Mus musculus Klhl15 (Kelch-like protein 15) [A2AAX3]

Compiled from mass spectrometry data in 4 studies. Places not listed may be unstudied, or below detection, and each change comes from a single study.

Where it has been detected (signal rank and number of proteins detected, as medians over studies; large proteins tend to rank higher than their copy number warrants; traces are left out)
primary neurons; no. 4600 of 9200 (1 study)
testis; no. 4900 of 7200 (1 study)
MIN6 cells; no. 5700 of 8300 (1 study)

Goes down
early pachytene vs zygotene spermatocytes, in sorted male germ cells from mouse testis: 1.7-fold (n=3)

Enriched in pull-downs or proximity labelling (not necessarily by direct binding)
PSD95 intrabody-TurboID vs control TurboID, wild-type mice, 6 months, in biotinylated proteins captured from hippocampal CA1 pyramidal neurons of mice: quantified only in WT 6m PSD95 (n=4)
PSD95-TurboID in stratum oriens vs control TurboID, in biotinylated proteins captured from hippocampal CA1 of mice: quantified only in Stratum oriens (n=4)
PSD95-TurboID in stratum radiatum vs control TurboID, in biotinylated proteins captured from hippocampal CA1 of mice: quantified only in Stratum radiatum (n=4)